Isoprenol exposure in Pseudomonas putida KT2440 strain HGL0500: whole-cell proteome (rows 1–178 of 356)

Strain HGL0500 comes from a study that evolved Pseudomonas putida KT2440 in the laboratory for tolerance to isoprenol, a growth-inhibiting jet-fuel precursor. Cells were grown in M9 glucose medium either without isoprenol or with it added. The isoprenol used contained trace formaldehyde.

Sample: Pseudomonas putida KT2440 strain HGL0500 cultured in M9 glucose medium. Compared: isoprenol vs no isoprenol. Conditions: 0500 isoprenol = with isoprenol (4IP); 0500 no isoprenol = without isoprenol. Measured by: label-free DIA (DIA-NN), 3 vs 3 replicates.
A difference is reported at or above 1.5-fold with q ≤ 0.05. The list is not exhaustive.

Of 1959 proteins tested, 116 were higher and 240 lower in “0500 isoprenol” than in “0500 no isoprenol”.

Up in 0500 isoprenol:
{"gene": "calA", "name": "Coniferyl alcohol dehydrogenase", "fold": "90x", "consistent_replicates": "3/3"}
{"gene": "acd", "name": "3-sulfinopropanoyl-CoA desulfinase", "fold": "29x", "consistent_replicates": "3/3"}
{"gene": "fadBA", "name": "3-hydroxyacyl-CoA dehydrogenase type-2", "fold": "29x", "consistent_replicates": "3/3"}
{"gene": "PP_2807", "name": "Phytanoyl-CoA dioxygenase", "fold": "20x", "consistent_replicates": "3/3"}
{"gene": "PP_4063", "name": "Long-chain-fatty-acid-CoA ligase", "fold": "17x", "consistent_replicates": "3/3"}
{"gene": "PP_2213", "name": "Acyl-CoA synthetase", "fold": "17x", "consistent_replicates": "3/3"}
{"gene": "ttgR", "name": "Probable HTH-type transcriptional regulator TtgR", "fold": "14x", "consistent_replicates": "3/3"}
{"gene": "yegH", "name": "Transporter", "fold": "9.9x", "consistent_replicates": "3/3"}
{"gene": "ansB", "name": "Glutaminase-asparaginase", "fold": "9.9x", "consistent_replicates": "3/3"}
{"gene": "adhB", "name": "Alcohol dehydrogenase cytochrome c subunit", "fold": "9.2x", "consistent_replicates": "3/3"}
{"gene": "gltJ", "name": "Glutamate / aspartate ABC transporter-permease subunit", "fold": "8.6x", "consistent_replicates": "3/3"}
{"gene": "davB", "name": "Tryptophan 2-monooxygenase", "fold": "8.5x", "consistent_replicates": "3/3"}
{"gene": "nfxB", "name": "HTH-type transcriptional regulator nfxB", "fold": "8.2x", "consistent_replicates": "3/3"}
{"gene": "oprH", "name": "Outer membrane protein H1", "fold": "6.7x", "consistent_replicates": "3/3"}
{"gene": "gltL", "name": "Glutamate / aspartate ABC transporter-ATP binding subunit", "fold": "6.4x", "consistent_replicates": "3/3"}
{"gene": "PP_3622", "name": "Isoquinoline 1-oxidoreductase, beta subunit", "fold": "5.5x", "consistent_replicates": "3/3"}
{"gene": "PP_2215", "name": "Acetyl-CoA acetyltransferase", "fold": "5.2x", "consistent_replicates": "3/3"}
{"gene": "gltK", "name": "Glutamate/aspartate import permease protein GltK", "fold": "5.2x", "consistent_replicates": "3/3"}
{"gene": "ttgA", "name": "Probable efflux pump periplasmic linker TtgA", "fold": "5.1x", "consistent_replicates": "3/3"}
{"gene": "PP_1359", "name": "Membrane protein FxsA", "fold": "4.9x", "consistent_replicates": "3/3"}
{"gene": "frmA", "name": "S-(hydroxymethyl)glutathione dehydrogenase", "fold": "4.7x", "consistent_replicates": "3/3"}
{"gene": "phoP", "name": "Two component system DNA-binding transcriptional dual regulator", "fold": "4.6x", "consistent_replicates": "3/3"}
{"gene": "aldA", "name": "Aldehyde dehydrogenase", "fold": "4.4x", "consistent_replicates": "3/3"}
{"gene": "mvaB", "name": "hydroxymethylglutaryl-CoA lyase", "fold": "4.4x", "consistent_replicates": "3/3"}
{"gene": "PP_1794", "name": "DUF4214 domain-containing protein", "fold": "4.2x", "consistent_replicates": "3/3"}
{"gene": "PP_4293", "name": "Nucleoside-specific outer membrane channel protein Tsx", "fold": "4.2x", "consistent_replicates": "2/2"}
{"gene": "phoQ", "name": "histidine kinase", "fold": "4x", "consistent_replicates": "3/3"}
{"gene": "tonB", "name": "Protein TonB", "fold": "4x", "consistent_replicates": "3/3"}
{"gene": "fbpA", "name": "Iron(III) iron ABC transporter, periplasmic iron-binding protein", "fold": "3.9x", "consistent_replicates": "3/3"}
{"gene": "PP_2987", "name": "HTH hxlR-type domain-containing protein", "fold": "3.8x", "consistent_replicates": "3/3"}
{"gene": "mscMB", "name": "Mechanosensing system component YbdG", "fold": "3.7x", "consistent_replicates": "3/3"}
{"gene": "PP_1395", "name": "Transcriptional regulator, AraC family", "fold": "3.7x", "consistent_replicates": "3/3"}
{"gene": "frmC", "name": "S-formylglutathione hydrolase", "fold": "3.7x", "consistent_replicates": "3/3"}
{"gene": "pstS", "name": "", "fold": "3.6x", "consistent_replicates": "3/3"}
{"gene": "rnt", "name": "Ribonuclease T", "fold": "3.5x", "consistent_replicates": "3/3"}
{"gene": "quiA", "name": "Quinate dehydrogenase (Quinone)", "fold": "3.5x", "consistent_replicates": "3/3"}
{"gene": "recN", "name": "DNA repair protein RecN", "fold": "3.3x", "consistent_replicates": "3/3"}
{"gene": "bioB", "name": "Biotin synthase", "fold": "3.3x", "consistent_replicates": "3/3"}
{"gene": "trhO", "name": "tRNA uridine(34) hydroxylase", "fold": "3.3x", "consistent_replicates": "3/3"}
{"gene": "PP_2491", "name": "ThiJ/PfpI family protein", "fold": "3.3x", "consistent_replicates": "3/3"}
{"gene": "gltI", "name": "Glutamate / aspartate ABC transporter-periplasmic binding protein", "fold": "3.2x", "consistent_replicates": "3/3"}
{"gene": "yqhD", "name": "Alcohol dehydrogenase, NAD(P)-dependent", "fold": "3.2x", "consistent_replicates": "3/3"}
{"gene": "amiC", "name": "N-acetylmuramoyl-L-alanine amidase AmiC", "fold": "3.1x", "consistent_replicates": "3/3"}
{"gene": "htpX", "name": "Protease HtpX", "fold": "3.1x", "consistent_replicates": "3/3"}
{"gene": "bioF", "name": "8-amino-7-oxononanoate synthase", "fold": "3.1x", "consistent_replicates": "3/3"}
{"gene": "copR", "name": "", "fold": "2.9x", "consistent_replicates": "3/3"}
{"gene": "PP_5353", "name": "Tim44-like domain-containing protein", "fold": "2.9x", "consistent_replicates": "3/3"}
{"gene": "fadA", "name": "3-ketoacyl-CoA thiolase", "fold": "2.9x", "consistent_replicates": "3/3"}
{"gene": "fadB", "name": "Fatty acid oxidation complex subunit alpha", "fold": "2.8x", "consistent_replicates": "3/3"}
{"gene": "ibpA", "name": "Small heat shock protein IbpA", "fold": "2.7x", "consistent_replicates": "3/3"}
{"gene": "PP_1822", "name": "GST N-terminal domain-containing protein", "fold": "2.5x", "consistent_replicates": "3/3"}
{"gene": "PP_3125", "name": "Transcriptional regulator (Cro/CI family)", "fold": "2.5x", "consistent_replicates": "3/3"}
{"gene": "mexF", "name": "Efflux pump membrane transporter", "fold": "2.4x", "consistent_replicates": "3/3"}
{"gene": "puuB", "name": "Gamma-glutamylputrescine oxidase", "fold": "2.4x", "consistent_replicates": "3/3"}
{"gene": "curA", "name": "NADPH-dependent curcumin/dihydrocurcumin reductase", "fold": "2.3x", "consistent_replicates": "3/3"}
{"gene": "actP-I", "name": "Cation/acetate symporter ActP", "fold": "2.3x", "consistent_replicates": "3/3"}
{"gene": "envZ", "name": "histidine kinase", "fold": "2.1x", "consistent_replicates": "3/3"}
{"gene": "PP_2462", "name": "Lipoprotein", "fold": "2.1x", "consistent_replicates": "3/3"}
{"gene": "lon-1", "name": "", "fold": "2.1x", "consistent_replicates": "3/3"}
{"gene": "mmsA-II", "name": "methylmalonate-semialdehyde dehydrogenase (CoA acylating)", "fold": "2.1x", "consistent_replicates": "3/3"}
{"gene": "mioC", "name": "", "fold": "2.1x", "consistent_replicates": "3/3"}
{"gene": "PP_0368", "name": "3-methylmercaptopropionyl-CoA dehydrogenase", "fold": "2.1x", "consistent_replicates": "3/3"}
{"gene": "PP_4689", "name": "Heme/hemin ABC transporter, periplasmic heme/hemin-binding protein", "fold": "2x", "consistent_replicates": "3/3"}
{"gene": "PP_2628", "name": "Uncharacterized ABC transporter ATP-binding protein HI_1051", "fold": "2x", "consistent_replicates": "3/3"}
{"gene": "sbcD", "name": "Nuclease SbcCD subunit D", "fold": "2x", "consistent_replicates": "3/3"}
{"gene": "PP_3106", "name": "Uncharacterized protein", "fold": "2x", "consistent_replicates": "3/3"}
{"gene": "glmU", "name": "Bifunctional protein GlmU", "fold": "2x", "consistent_replicates": "3/3"}
{"gene": "ribF", "name": "Riboflavin biosynthesis protein", "fold": "2x", "consistent_replicates": "3/3"}
{"gene": "ghrB", "name": "2-ketoaldonate reductase / hydroxypyruvate/glyoxylate reductase", "fold": "1.9x", "consistent_replicates": "3/3"}
{"gene": "nfnB", "name": "6,7-dihydropteridine reductase", "fold": "1.9x", "consistent_replicates": "3/3"}
{"gene": "xenA", "name": "XenA", "fold": "1.9x", "consistent_replicates": "3/3"}
{"gene": "cadA-II", "name": "P-type Cu(+) transporter", "fold": "1.9x", "consistent_replicates": "3/3"}
{"gene": "htpG", "name": "Chaperone protein HtpG", "fold": "1.9x", "consistent_replicates": "3/3"}

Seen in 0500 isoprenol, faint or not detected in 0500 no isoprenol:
{"gene": "peaE", "protein": "Phenylacetaldehyde dehydrogenase", "replicates_detected": "3/3"}
{"gene": "gltP", "protein": "Probable proton/glutamate-aspartate symporter", "replicates_detected": "3/3"}
{"gene": "PP_2875", "protein": "Uncharacterized protein", "replicates_detected": "3/3"}
{"gene": "PP_3901", "protein": "DUF1654 domain-containing protein", "replicates_detected": "3/3"}
{"gene": "iorA-II", "protein": "Isoquinoline 1-oxidoreductase subunit alpha", "replicates_detected": "3/3"}
{"gene": "oprN", "protein": "Multidrug efflux RND outer membrane protein OprN", "replicates_detected": "3/3"}
{"gene": "PP_3425", "protein": "Efflux transporter RND family, MFP subunit", "replicates_detected": "3/3"}
{"gene": "PP_4470", "protein": "Transcriptional regulator (Arc domain-containing)", "replicates_detected": "3/3"}

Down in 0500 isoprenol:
{"gene": "pqqD1", "protein": "PqqA binding protein 1", "fold": "65x", "consistent_replicates": "2/2"}
{"gene": "PP_2678", "protein": "Hydrolase", "fold": "51x", "consistent_replicates": "3/3"}
{"gene": "pydA", "protein": "dihydrouracil dehydrogenase (NAD(+))", "fold": "45x", "consistent_replicates": "3/3"}
{"gene": "pydX", "protein": "dihydrouracil dehydrogenase (NAD(+))", "fold": "41x", "consistent_replicates": "3/3"}
{"gene": "dsbE", "protein": "", "fold": "26x", "consistent_replicates": "2/2"}
{"gene": "pqqE", "protein": "PqqA peptide cyclase", "fold": "26x", "consistent_replicates": "3/3"}
{"gene": "PP_2677", "protein": "Quinoprotein dehydrogenase-associated SoxYZ-like carrier", "fold": "24x", "consistent_replicates": "2/2"}
{"gene": "PP_2662", "protein": "Porin domain-containing protein", "fold": "23x", "consistent_replicates": "3/3"}
{"gene": "PP_2663", "protein": "GfdT protein", "fold": "21x", "consistent_replicates": "3/3"}
{"gene": "PP_0375", "protein": "Prolyl oligopeptidase family protein", "fold": "21x", "consistent_replicates": "3/3"}
{"gene": "aldB-II", "protein": "Aldehyde dehydrogenase", "fold": "21x", "consistent_replicates": "3/3"}
{"gene": "yhiI", "protein": "Translation-related protein", "fold": "20x", "consistent_replicates": "2/2"}
{"gene": "PP_2668", "protein": "ABC efflux transporter, ATP-binding protein", "fold": "20x", "consistent_replicates": "3/3"}
{"gene": "PP_2673", "protein": "Pentapeptide repeat family protein", "fold": "19x", "consistent_replicates": "3/3"}
{"gene": "PP_5365", "protein": "Fatty acid methyltransferase", "fold": "17x", "consistent_replicates": "2/2"}
{"gene": "PP_1775", "protein": "Metallo-beta-lactamase family protein", "fold": "16x", "consistent_replicates": "2/2"}
{"gene": "katA", "protein": "Catalase", "fold": "16x", "consistent_replicates": "3/3"}
{"gene": "aceA", "protein": "Isocitrate lyase", "fold": "15x", "consistent_replicates": "3/3"}
{"gene": "ccoO-I", "protein": "Cytochrome c oxidase subunit, cbb3-type", "fold": "12x", "consistent_replicates": "3/3"}
{"gene": "pqqC", "protein": "Pyrroloquinoline-quinone synthase", "fold": "11x", "consistent_replicates": "3/3"}
{"gene": "ccoP-I", "protein": "Cbb3-type cytochrome c oxidase subunit", "fold": "11x", "consistent_replicates": "3/3"}
{"gene": "PP_2187", "protein": "Universal stress protein family", "fold": "10x", "consistent_replicates": "3/3"}
{"gene": "flgK", "protein": "Flagellar hook-associated protein 1", "fold": "9.9x", "consistent_replicates": "3/3"}
{"gene": "potA", "protein": "Spermidine/putrescine import ATP-binding protein PotA", "fold": "9.9x", "consistent_replicates": "3/3"}
{"gene": "pedH", "protein": "Quinoprotein alcohol dehydrogenase PedH", "fold": "9.8x", "consistent_replicates": "3/3"}
{"gene": "ccoP-II", "protein": "Cbb3-type cytochrome c oxidase subunit", "fold": "9.8x", "consistent_replicates": "3/3"}
{"gene": "opdP", "protein": "Glycine-glutamate dipeptide porin", "fold": "9.6x", "consistent_replicates": "3/3"}
{"gene": "PP_0914", "protein": "cyclic-guanylate-specific phosphodiesterase", "fold": "9.2x", "consistent_replicates": "3/3"}
{"gene": "cbcV", "protein": "Choline / betaine / carnitine ABC transporter-ATP binding subunit", "fold": "9.1x", "consistent_replicates": "3/3"}
{"gene": "ccoO-II", "protein": "Cytochrome c oxidase subunit, cbb3-type", "fold": "9x", "consistent_replicates": "3/3"}
{"gene": "hemN", "protein": "Coproporphyrinogen-III oxidase", "fold": "8.7x", "consistent_replicates": "3/3"}
{"gene": "PP_4260", "protein": "FixH family protein", "fold": "8.1x", "consistent_replicates": "3/3"}
{"gene": "dadX", "protein": "Alanine racemase, catabolic", "fold": "8x", "consistent_replicates": "3/3"}
{"gene": "PP_5267", "protein": "Cytochrome c5", "fold": "7.8x", "consistent_replicates": "3/3"}
{"gene": "pedE", "protein": "Quinoprotein alcohol dehydrogenase PedE", "fold": "7.3x", "consistent_replicates": "3/3"}
{"gene": "arcC", "protein": "Carbamate kinase", "fold": "7.2x", "consistent_replicates": "3/3"}
{"gene": "PP_2648", "protein": "Universal stress protein family", "fold": "6.3x", "consistent_replicates": "3/3"}
{"gene": "argC2", "protein": "N-acetyl-gamma-glutamyl-phosphate reductase 2", "fold": "6.2x", "consistent_replicates": "3/3"}
{"gene": "PP_4259", "protein": "Iron-sulfur cluster-binding protein", "fold": "6.1x", "consistent_replicates": "3/3"}
{"gene": "PP_4870", "protein": "Azurin", "fold": "6x", "consistent_replicates": "3/3"}
{"gene": "PP_0181", "protein": "TIGR02647 family protein", "fold": "5.8x", "consistent_replicates": "3/3"}
{"gene": "yegQ", "protein": "Peptidase", "fold": "5.7x", "consistent_replicates": "3/3"}
{"gene": "PP_3234", "protein": "Heat shock protein, HSP20 family", "fold": "5.7x", "consistent_replicates": "3/3"}
{"gene": "selB", "protein": "Selenocysteyl-tRNA-specific translation elongation factor", "fold": "5.5x", "consistent_replicates": "2/2"}
{"gene": "PP_2277", "protein": "Uncharacterized protein", "fold": "5.4x", "consistent_replicates": "3/3"}
{"gene": "ldhA", "protein": "D-lactate dehydrogenase", "fold": "5.4x", "consistent_replicates": "3/3"}
{"gene": "PP_0288", "protein": "Oxalate/formate antiporter", "fold": "5.3x", "consistent_replicates": "2/2"}
{"gene": "ycgB", "protein": "Type IV piliation protein", "fold": "5.3x", "consistent_replicates": "3/3"}
{"gene": "pqqB", "protein": "Coenzyme PQQ synthesis protein B", "fold": "5.2x", "consistent_replicates": "3/3"}
{"gene": "PP_1959", "protein": "Uncharacterized protein", "fold": "5.2x", "consistent_replicates": "3/3"}
{"gene": "ccoN-II", "protein": "cytochrome-c oxidase", "fold": "5.2x", "consistent_replicates": "3/3"}
{"gene": "eutB", "protein": "Ethanolamine ammonia-lyase large subunit", "fold": "5.1x", "consistent_replicates": "3/3"}
{"gene": "PP_3720", "protein": "NAD(P)H quinone oxidoreductase", "fold": "5x", "consistent_replicates": "3/3"}
{"gene": "PP_0998", "protein": "DUF5064 domain-containing protein", "fold": "5x", "consistent_replicates": "3/3"}
{"gene": "arcA", "protein": "Arginine deiminase", "fold": "4.8x", "consistent_replicates": "3/3"}
{"gene": "PP_0318", "protein": "DUF904 domain-containing protein", "fold": "4.8x", "consistent_replicates": "3/3"}
{"gene": "stcD", "protein": "N-methylproline demethylase", "fold": "4.8x", "consistent_replicates": "3/3"}
{"gene": "mcpP", "protein": "Methyl-accepting chemotaxis protein McpP", "fold": "4.6x", "consistent_replicates": "2/2"}
{"gene": "cc", "protein": "Cytochrome c4", "fold": "4.6x", "consistent_replicates": "3/3"}
{"gene": "fdhE", "protein": "Protein FdhE homolog", "fold": "4.6x", "consistent_replicates": "3/3"}
{"gene": "gcvP1", "protein": "Glycine dehydrogenase (decarboxylating) 1", "fold": "4.6x", "consistent_replicates": "3/3"}
{"gene": "PP_3706", "protein": "ATP-grasp fold RimK-type domain-containing protein", "fold": "4.5x", "consistent_replicates": "3/3"}
{"gene": "PP_3441", "protein": "Uncharacterized protein", "fold": "4.4x", "consistent_replicates": "2/2"}
{"gene": "PP_5391", "protein": "Uncharacterized protein", "fold": "4.4x", "consistent_replicates": "3/3"}
{"gene": "phaA", "protein": "Poly(3-hydroxyalkanoate) polymerase 1", "fold": "4.3x", "consistent_replicates": "3/3"}
{"gene": "pntB", "protein": "NAD(P) transhydrogenase subunit beta", "fold": "4.3x", "consistent_replicates": "3/3"}
{"gene": "petB", "protein": "Cytochrome b", "fold": "4.3x", "consistent_replicates": "3/3"}
{"gene": "ccoN-I", "protein": "cytochrome-c oxidase", "fold": "4.2x", "consistent_replicates": "3/3"}
{"gene": "PP_3232", "protein": "Acetyltransferase, GNAT family", "fold": "4.1x", "consistent_replicates": "3/3"}
{"gene": "acsA1", "protein": "Acetyl-coenzyme A synthetase 1", "fold": "4x", "consistent_replicates": "3/3"}
{"gene": "mgtE", "protein": "Magnesium transporter MgtE", "fold": "4x", "consistent_replicates": "3/3"}
{"gene": "PP_1721", "protein": "Phosphoserine phosphatase", "fold": "3.9x", "consistent_replicates": "2/2"}
{"gene": "PP_3663", "protein": "diguanylate cyclase", "fold": "3.9x", "consistent_replicates": "2/2"}
{"gene": "petC", "protein": "Ubiquinol--cytochrome c reductase, cytochrome c1", "fold": "3.9x", "consistent_replicates": "3/3"}

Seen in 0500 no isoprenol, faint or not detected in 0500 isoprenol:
{"symbol": "PP_2664", "protein_name": "histidine kinase", "replicates_detected": "3/3"}
{"symbol": "PP_1153", "protein_name": "Lipoprotein", "replicates_detected": "3/3"}
{"symbol": "PP_3611", "protein_name": "Uncharacterized protein", "replicates_detected": "3/3"}
{"symbol": "PP_3289", "protein_name": "Acetyltransferase, GNAT family", "replicates_detected": "3/3"}
{"symbol": "PP_4261", "protein_name": "Cation-transporting P-type ATPase", "replicates_detected": "3/3"}
{"symbol": "arcD", "protein_name": "", "replicates_detected": "3/3"}
{"symbol": "PP_3290", "protein_name": "Universal stress protein family", "replicates_detected": "3/3"}
{"symbol": "tauD", "protein_name": "Alpha-ketoglutarate-dependent taurine dioxygenase", "replicates_detected": "3/3"}
{"symbol": "PP_0614", "protein_name": "N-carbamoyl-beta-alanine amidohydrolase/allantoine amidohydrolase 1", "replicates_detected": "3/3"}
{"symbol": "PP_1631", "protein_name": "AMP nucleosidase", "replicates_detected": "3/3"}
{"symbol": "PP_2683", "protein_name": "histidine kinase", "replicates_detected": "3/3"}
{"symbol": "PP_1499", "protein_name": "Flavohemoglobin expression-modulating QEGLA motif protein", "replicates_detected": "3/3"}
{"symbol": "treZ", "protein_name": "Malto-oligosyltrehalose trehalohydrolase", "replicates_detected": "3/3"}
{"symbol": "PP_1363", "protein_name": "Tetratricopeptide repeat protein", "replicates_detected": "3/3"}
{"symbol": "PP_3135", "protein_name": "Glycosyl transferase", "replicates_detected": "3/3"}
{"symbol": "PP_2124", "protein_name": "Glycosyl transferase", "replicates_detected": "3/3"}
{"symbol": "PP_3671", "protein_name": "Oxidoreductase, aldo/keto reductase family", "replicates_detected": "3/3"}
{"symbol": "PP_2010", "protein_name": "Cytochrome b561", "replicates_detected": "3/3"}
{"symbol": "PP_1058", "protein_name": "peptidoglycan glycosyltransferase", "replicates_detected": "3/3"}
{"symbol": "PP_0802", "protein_name": "Chemotaxis protein", "replicates_detected": "3/3"}
{"symbol": "lexA1", "protein_name": "LexA repressor 1", "replicates_detected": "3/3"}
{"symbol": "hisQ", "protein_name": "Histidine / lysine / arginine / ornithine ABC transporter-permease subunit", "replicates_detected": "3/3"}
{"symbol": "PP_4662", "protein_name": "ABM domain-containing protein", "replicates_detected": "3/3"}

With isoprenol, the TtgABC efflux system (TtgA, TtgR), the MexEF-OprN pump components, glutamate/aspartate transporters, FrmA and several dehydrogenases and acyl-CoA enzymes rise. PQQ synthesis proteins (PqqC, PqqD1, PqqE), PedH, cbb3 cytochrome oxidase subunits, catalase and isocitrate lyase drop sharply. Other evolved strains show the same response to isoprenol.